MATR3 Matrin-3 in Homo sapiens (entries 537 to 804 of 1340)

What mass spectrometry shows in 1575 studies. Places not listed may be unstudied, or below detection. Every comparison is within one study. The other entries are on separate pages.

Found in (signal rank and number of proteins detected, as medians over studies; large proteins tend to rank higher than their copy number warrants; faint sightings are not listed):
ARPE-19 cells  rank 490 of 6600 (2 studies, 160 to 820)
EBC-1 cells  rank 420 of 5000 (2 studies, 420 to 430)
paraganglioma  rank 350 of 3500 (1 study)
glomeruli  rank 240 of 1600 (3 studies, 190 to 1000)
intermediate monocytes  rank 390 of 4100 (1 study)
dental pulp stem cells  rank 400 of 4400 (1 study)
endothelial cells  rank 310 of 2700 (2 studies, 140 to 490)
striatum  rank 180 of 840 (1 study)
MNT-1 cells  rank 470 of 5800 (2 studies, 290 to 640)
HEK293A cells  rank 410 of 4400 (1 study)
SiHa cells  rank 230 of 1400 (1 study)
T cells  rank 380 of 3700 (7 studies, 130 to 840)
amniotic fluid cells  rank 320 of 2700 (1 study)
intestinal organoids  rank 210 of 1200 (2 studies, 180 to 250)
MUTZ-3 cells  rank 400 of 4200 (1 study)
epidermal keratinocytes  rank 340 of 2900 (3 studies, 200 to 520)
melanoma tumor  rank 330 of 2700 (1 study)
trophoblast stem cells  rank 460 of 5200 (2 studies, 210 to 700)
low-density neutrophils  rank 360 of 3200 (1 study)
colorectal tumor  rank 410 of 4000 (5 studies, 270 to 1200)
iPSC-derived skeletal muscle cells  rank 220 of 1200 (1 study)
SK-HEP-1 cells  rank 390 of 3600 (1 study)
786-O cells  rank 260 of 1600 (3 studies, 160 to 350)
colorectal cancer organoids  rank 440 of 4600 (4 studies, 360 to 590)
NCI-H1975 cells  rank 480 of 5500 (2 studies, 210 to 760)
nasal epithelium ALI culture  rank 430 of 4300 (1 study)
low-grade serous ovarian cancer cells  rank 380 of 3400 (1 study)
CD8+ T cells  rank 320 of 2400 (4 studies, 210 to 520)
iPSC-derived midbrain dopaminergic neurons  rank 540 of 6800 (2 studies, 450 to 630)
pluripotent stem cells  rank 500 of 5600 (1 study)
SK-MEL-147 cells  rank 600 of 8000 (1 study)
honeycomb cyst airway  rank 400 of 3500 (1 study)
head and neck squamous cell carcinoma tumor  rank 650 of 9200 (1 study)
mesangial cells  rank 560 of 6800 (1 study)
pancreatic stroma  rank 300 of 2000 (1 study)
H1944 cells  rank 350 of 2700 (1 study)
small airway  rank 350 of 2600 (1 study)
nasal epithelium ALI culture (Homo sapiens with Severe acute respiratory syndrome coronavirus 2)  rank 450 of 4300 (1 study)
brain endothelial cells  rank 630 of 8500 (1 study)
HCC827 cells  rank 460 of 4500 (2 studies, 260 to 660)
NCI-H2030 cells  rank 520 of 5600 (2 studies, 220 to 820)
lung adenocarcinoma cells  rank 580 of 7100 (2 studies, 150 to 1000)
mesenchymal stem cells  rank 480 of 4800 (4 studies, 260 to 730)
rectal cancer  rank 440 of 4000 (1 study)
pleura  rank 520 of 5500 (1 study)
H1299 cells  rank 610 of 7300 (3 studies, 530 to 3100)
WI-38 cells  rank 360 of 2500 (1 study)
melanoma  rank 610 of 7300 (3 studies, 580 to 1300)
bone marrow  rank 450 of 3800 (2 studies, 360 to 540)
AGS cells  rank 520 of 5300 (3 studies, 230 to 610)
iPSC-derived astrocytes  rank 600 of 6800 (4 studies, 150 to 660)
prefrontal cortex  rank 510 of 5000 (2 studies, 360 to 660)
triple-negative breast cancer cells  rank 350 of 2300 (1 study)
NCH82 cells  rank 370 of 2600 (1 study)
kidney tubulointerstitium  rank 610 of 6800 (1 study)
endometrium  rank 460 of 4000 (1 study)
breast  rank 380 of 2600 (5 studies, 260 to 1300)
SCC61 cells  rank 430 of 3300 (1 study)
skin fibroblasts  rank 460 of 3900 (10 studies, middle half 190 to 620)
A431 cells  rank 590 of 6200 (4 studies, 140 to 1800)
bronchial epithelial cells  rank 450 of 3600 (2 studies, 310 to 600)
esophageal epithelium  rank 380 of 2500 (1 study)
colon  rank 500 of 4300 (7 studies, 420 to 1200)
vertebra bone marrow  rank 560 of 5400 (1 study)
UPMM2 cells  rank 410 of 3000 (1 study)
bone marrow mesenchymal stromal cells  rank 520 of 4800 (2 studies, 380 to 670)
valve interstitial cells  rank 660 of 7600 (1 study)
monocytes  rank 410 of 2900 (4 studies, 330 to 620)
RT-112 cells  rank 390 of 2600 (2 studies, 80 to 700)
skin-derived mast cells  rank 490 of 4100 (1 study)
mammary epithelial and breast cancer cell lines  rank 500 of 4300 (1 study)
air-liquid interface bronchial epithelial cultures (Homo sapiens with Rhinovirus C)  rank 340 of 1900 (1 study)
myoblasts (Homo sapiens with Zika virus)  rank 440 of 3300 (1 study)
kidney endothelial cells  rank 720 of 8500 (1 study)
organotypic epidermis  rank 640 of 6700 (1 study)
monocytes (Homo sapiens with Zika virus)  rank 420 of 2800 (1 study)
Huh7 cells (Homo sapiens with Zika virus)  rank 330 of 1800 (1 study)
colon mucosa  rank 480 of 3700 (4 studies, 400 to 550)
LN-18 cells  rank 370 of 2300 (1 study)
pancreatic β-like cell spheroids  rank 380 of 2400 (1 study)
lung endothelial cells  rank 730 of 8500 (1 study)
colon organoids  rank 460 of 3300 (3 studies, 300 to 630)
pancreatic ductal adenocarcinoma xenograft (Homo sapiens with Mus musculus)  rank 420 of 2800 (1 study)
medial ganglionic eminence  rank 220 of 760 (1 study)
tonsil  rank 480 of 3600 (2 studies, 390 to 570)
cancer-associated fibroblasts  rank 650 of 6700 (2 studies, 350 to 960)
myospheres  rank 400 of 2500 (1 study)
exocrine pancreas parenchyma  rank 400 of 2500 (1 study)
THP-1 macrophages  rank 520 of 4000 (10 studies, middle half 270 to 720)
pancreatic tumor epithelium  rank 460 of 3200 (1 study)
adrenal gland  rank 650 of 6300 (3 studies, 420 to 970)
THP-1 macrophages (Homo sapiens with Vaccinia virus)  rank 700 of 7200 (1 study)
adrenal medulla  rank 410 of 2400 (1 study)
dorsal subventricular zone  rank 230 of 770 (1 study)
cholangiocytes  rank 720 of 7500 (1 study)
lateral ganglionic eminence  rank 230 of 770 (1 study)
subplate  rank 240 of 830 (1 study)
JHOC-5 cells  rank 690 of 6900 (2 studies, 400 to 990)
BJ fibroblasts  rank 420 of 2500 (1 study)
cardiac endothelial cells  rank 770 of 8400 (1 study)
colorectal adenoma  rank 610 of 5200 (2 studies, 510 to 710)
oral squamous cell carcinoma  rank 570 of 4600 (1 study)
occipital cortex  rank 520 of 3800 (1 study)
BT-20 cells  rank 660 of 6000 (2 studies, 140 to 1200)
cardiac microtissue  rank 490 of 3300 (1 study)
hematopoietic stem cells  rank 500 of 3500 (1 study)
monocyte-derived macrophages  rank 530 of 3900 (10 studies, middle half 470 to 960)
transplanted colon organoids  rank 590 of 4700 (1 study)
synovial membrane  rank 720 of 7000 (1 study)
HCA2 fibroblasts  rank 380 of 2000 (1 study)
BLM cells  rank 760 of 7700 (1 study)
prostate cancer organoids  rank 730 of 7100 (1 study)
cerebral cortex  rank 590 of 4600 (6 studies, 130 to 1400)
iPSC-derived microglia  rank 600 of 4800 (4 studies, 330 to 800)
kidney cortex  rank 490 of 3100 (3 studies, 420 to 500)
tumor-associated macrophages  rank 590 of 4700 (2 studies, 260 to 920)
brain  rank 600 of 4700 (5 studies, 100 to 1500)
pelvis bone marrow  rank 650 of 5500 (1 study)
liver endothelial cells  rank 800 of 8400 (1 study)
IMR-90 cells  rank 760 of 7500 (1 study)
myoblasts  rank 460 of 2700 (2 studies, 440 to 470)
BEAS-2B cells  rank 450 of 2500 (3 studies, 370 to 520)
cerebellar white matter  rank 270 of 890 (1 study)
MRC-5 cells  rank 440 of 2400 (2 studies, 320 to 550)
skull bone marrow  rank 600 of 4300 (1 study)
brown adipocytes  rank 500 of 3100 (1 study)
exocrine pancreas  rank 700 of 5800 (2 studies, 550 to 840)
mammary gland  rank 280 of 950 (1 study)
choroid plexus organoids  rank 730 of 6300 (1 study)
C3A cells  rank 540 of 3400 (1 study)
amygdala  rank 380 of 1700 (1 study)
nasal mucosa  rank 580 of 4000 (1 study)
lung  rank 510 of 3100 (9 studies, middle half 330 to 690)
iPSC-derived macrophages  rank 620 of 4500 (4 studies, 360 to 1500)
myotubes  rank 470 of 2500 (3 studies, 350 to 800)
cytotrophoblast progenitor cells  rank 500 of 2900 (1 study)
circulating osteoprogenitor cells  rank 500 of 2900 (1 study)
adipose tissue mast cells  rank 510 of 3000 (1 study)
neural retina  rank 270 of 810 (1 study)
QH cells  rank 560 of 3500 (1 study)
ascending colon  rank 450 of 2300 (1 study)
jejunal enteroids  rank 770 of 6700 (1 study)
epithelium overlying fibroblastic foci  rank 470 of 2500 (1 study)
urinary bladder  rank 530 of 3100 (2 studies, 220 to 830)
143B cells  rank 640 of 4500 (1 study)
H4 neuroglioma cells  rank 560 of 3500 (1 study)
right atrium  rank 690 of 5200 (2 studies, 560 to 830)
induced hepatocytes  rank 730 of 5900 (1 study)
MSTO-211H spheroids  rank 180 of 360 (1 study)
LX-2 cells  rank 820 of 7300 (2 studies, 770 to 880)
gingival fibroblasts (Homo sapiens with Human alphaherpesvirus 1)  rank 700 of 5200 (1 study)
blood outgrowth endothelial cells  rank 880 of 8300 (1 study)
aortic endothelial cells  rank 760 of 6100 (2 studies, 660 to 860)
imBMEP-A cells  rank 580 of 3500 (1 study)
cardiac fibroblasts  rank 560 of 3200 (2 studies, 440 to 680)
SGBS preadipocytes  rank 500 of 2600 (1 study)
dermal fibroblasts  rank 720 of 5300 (10 studies, middle half 470 to 990)
lymph node  rank 450 of 2000 (1 study)
keratinocytes  rank 640 of 4100 (6 studies, 190 to 1100)
AC16 cells  rank 800 of 6500 (2 studies, 500 to 1100)
HCT-15 cells  rank 770 of 5900 (2 studies, 690 to 850)
HaCaT cells (Homo sapiens with Human alphaherpesvirus 1)  rank 760 of 5800 (1 study)
embryo  rank 350 of 1200 (1 study)
kidney  rank 550 of 3000 (9 studies, middle half 500 to 690)
monocyte-derived dendritic cells  rank 470 of 2100 (1 study)
bile duct  rank 530 of 2800 (2 studies, 430 to 640)
ovary  rank 610 of 3600 (2 studies, 430 to 800)
IGROV1 cells  rank 740 of 5200 (1 study)
blastocyst  rank 780 of 5800 (1 study)
menstrual blood-derived mesenchymal stem cells  rank 370 of 1300 (1 study)
neuroepithelial stem cells  rank 590 of 3200 (1 study)
ileum  rank 620 of 3500 (1 study)
differentiated neural progenitor cells  rank 800 of 5900 (1 study)
thyroid gland  rank 660 of 4000 (3 studies, 520 to 700)
liver metastasis  rank 880 of 7000 (1 study)
meningioma  rank 420 of 1600 (2 studies, 280 to 560)
Huh7 cells (Homo sapiens with Poliovirus)  rank 440 of 1800 (1 study)
hippocampus  rank 680 of 4100 (4 studies, 270 to 1300)
HCC38 cells  rank 330 of 960 (1 study)
middle temporal gyrus  rank 610 of 3200 (1 study)
MDA-MB-415 cells  rank 680 of 4000 (1 study)
microglia  rank 910 of 7200 (1 study)
sensorimotor cortex  rank 610 of 3200 (1 study)
coronary artery smooth muscle cells  rank 650 of 3600 (2 studies, 520 to 790)
alveolar type 2 epithelial cells  rank 560 of 2600 (1 study)
OE19 cells  rank 620 of 3200 (1 study)
synovial fibroblasts  rank 700 of 4100 (2 studies, 420 to 980)
skin mast cells  rank 600 of 2900 (1 study)
pelvis  rank 820 of 5400 (1 study)
epidermis of skin equivalent  rank 680 of 3700 (1 study)
endometrial organoids  rank 370 of 1100 (1 study)
aortic smooth muscle cells  rank 840 of 5300 (1 study)
olfactory bulb  rank 640 of 3000 (2 studies, 280 to 990)
jejunal mucosa  rank 930 of 6400 (1 study)
ES-2 cells  rank 800 of 4800 (1 study)
liver spheroids  rank 710 of 3700 (2 studies, 610 to 820)
esophagus  rank 620 of 2800 (6 studies, 320 to 980)
mature monocyte-derived dendritic cells (Homo sapiens with human herpesvirus 2)  rank 730 of 3800 (1 study)
vertebra  rank 900 of 5700 (1 study)
OSU-CLL cells  rank 340 of 840 (1 study)
monocyte-derived mature dendritic cells  rank 740 of 3900 (1 study)
patient-derived tumoroids  rank 970 of 6600 (1 study)
pancreatic tumor  rank 600 of 2600 (3 studies, 530 to 610)
monocyte-derived mature dendritic cells (Homo sapiens with Human alphaherpesvirus 1)  rank 750 of 3900 (1 study)
spinal cord  rank 340 of 820 (1 study)
maternal-fetal contact region  rank 420 of 1200 (1 study)
intrahepatic cholangiocarcinoma cell lines  rank 630 of 2700 (1 study)
prostate  rank 620 of 2500 (3 studies, 570 to 960)
monocyte-derived mature dendritic cells (Homo sapiens with Human alphaherpesvirus 2)  rank 760 of 3900 (1 study)
skin organoid epidermis  rank 1000 of 7100 (1 study)
NIH:OVCAR-3 cells  rank 870 of 4900 (1 study)
podocytes  rank 640 of 2700 (2 studies, 400 to 890)
hepatocytes  rank 760 of 3500 (7 studies, 570 to 1200)
parietal cortex  rank 780 of 3700 (1 study)
left atrial appendage  rank 600 of 2200 (1 study)
mature monocyte-derived dendritic cells  rank 800 of 3800 (1 study)
OVSAHO cells  rank 920 of 5000 (1 study)
testicular peritubular cells  rank 660 of 2600 (2 studies, 610 to 720)
H292 cells  rank 540 of 1700 (1 study)
lymphoma cell lines  rank 1300 of 9100 (1 study)
skin  rank 750 of 3200 (12 studies, middle half 610 to 960)
small intestine epithelium  rank 400 of 890 (1 study)
mature monocyte-derived dendritic cells (Homo sapiens with human herpesvirus 1)  rank 820 of 3800 (1 study)
temporal lobe  rank 820 of 3800 (1 study)
left atrium  rank 980 of 5300 (1 study)
anterior lens capsule  rank 1000 of 5500 (1 study)
left ventricle  rank 970 of 5000 (5 studies, 830 to 2100)
cultured adipocytes  rank 1100 of 6000 (1 study)
gingiva  rank 520 of 1400 (1 study)
sonicate fluid  rank 720 of 2700 (1 study)
tubulointerstitium  rank 500 of 1300 (1 study)
dental pulp  rank 410 of 870 (1 study)
left ventricle myocardium  rank 740 of 2800 (1 study)
KURAMOCHI cells  rank 990 of 5100 (1 study)
skull  rank 920 of 4200 (2 studies, 890 to 950)
mitral valve  rank 780 of 3000 (1 study)
jejunal enterocytes  rank 1100 of 6200 (1 study)
skeletal muscle myotubes  rank 840 of 3400 (2 studies, 770 to 920)
liver  rank 990 of 4700 (21 studies, middle half 870 to 1400)
dermis  rank 730 of 2500 (2 studies, 590 to 860)
adipocytes  rank 890 of 3700 (2 studies, 540 to 1200)
glomerulus  rank 630 of 1800 (4 studies, 270 to 980)
NCI-H292 cells  rank 660 of 2000 (1 study)
oral squamous cell carcinoma tissue  rank 610 of 1700 (1 study)
cerebellar cortex  rank 500 of 1100 (2 studies, 200 to 800)
white matter  rank 750 of 2600 (5 studies, 610 to 1300)
epidermis  rank 710 of 2300 (3 studies, 540 to 770)
blood neutrophils  rank 890 of 3500 (10 studies, middle half 820 to 1100)
breast lobules  rank 450 of 900 (1 study)
placenta barrier model  rank 1300 of 7000 (1 study)
lung alveoli  rank 620 of 1700 (1 study)
inner foreskin  rank 360 of 580 (1 study)
temporal cortex  rank 1000 of 4800 (2 studies, 990 to 1100)
differentiated neurons  rank 860 of 3200 (1 study)
decidua  rank 660 of 1900 (1 study)
distal colon  rank 610 of 1600 (1 study)
mature scar  rank 580 of 1400 (1 study)
colon goblet cells  rank 1300 of 6800 (1 study)
outer foreskin  rank 380 of 600 (1 study)
hepatic progenitor cells  rank 910 of 3400 (1 study)
thoracic aorta  rank 1300 of 6800 (1 study)
proximal colon  rank 620 of 1600 (1 study)
fibroblastic foci  rank 710 of 2000 (2 studies, 550 to 880)
macrophages  rank 970 of 3600 (2 studies, 820 to 1100)
intestine  rank 790 of 2400 (2 studies, 610 to 960)
frontal cortex  rank 960 of 3500 (6 studies, 480 to 1600)
gingival epithelial cells  rank 550 of 1100 (1 study)
motor cortex  rank 900 of 3000 (1 study)